== PF3D7_0724000 (Rab GTPase activator and protein kinase, putative), Plasmodium falciparum ==

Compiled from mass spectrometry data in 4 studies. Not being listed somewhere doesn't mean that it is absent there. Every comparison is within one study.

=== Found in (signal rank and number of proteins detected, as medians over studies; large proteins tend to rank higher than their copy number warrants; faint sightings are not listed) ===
  gametocytes | #2500 of 4300 (1 study)
  cultured cells | #2500 of 3900 (2 studies, 2400 to 2600)
  asexual blood stage (Plasmodium falciparum with Homo sapiens) | #3800 of 5900 (1 study)

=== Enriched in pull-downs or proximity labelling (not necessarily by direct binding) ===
  rapalog vs no rapalog (N-terminal miniTurbo) — streptavidin pull-downs from asynchronous blood-stage Plasmodium falciparum parasites with endogenously tagged AP1 mu subunit and N-terminally fused miniTurbo — 5.7× (n=2)